== Pard6g (Protein Pard6g) in Rattus norvegicus [E9PT71] ==

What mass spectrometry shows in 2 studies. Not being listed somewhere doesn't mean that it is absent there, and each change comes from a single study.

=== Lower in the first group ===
- membrane-enriched fraction of rat L6 myoblast cell line differentiated into myotubes | 3 days of differentiation vs undifferentiated myoblasts | 1.5× (n=3)
- membrane-enriched fraction of rat L6 myoblast cell line differentiated into myotubes | 7-day myotubes vs undifferentiated myoblasts | 2× (n=3)

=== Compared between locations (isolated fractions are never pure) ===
- Rattus norvegicus INS-1E cells | nucleus vs total lysate | 5.2× higher (n=3)